== atpC, ATP synthase epsilon chain in Proteus mirabilis [B4F0E8] ==

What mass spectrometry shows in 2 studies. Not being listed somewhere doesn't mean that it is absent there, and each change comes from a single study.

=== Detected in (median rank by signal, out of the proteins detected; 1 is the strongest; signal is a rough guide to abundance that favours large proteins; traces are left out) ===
cultured cells: no. 620 of 1700 (1 study)
biofilm (Proteus mirabilis with Enterococcus faecalis): no. 1500 of 5000 (1 study)
biofilm (Proteus mirabilis with Escherichia coli): no. 1600 of 5300 (1 study)
biofilm (Proteus mirabilis with Escherichia coli with Enterococcus faecalis): no. 1700 of 5700 (1 study)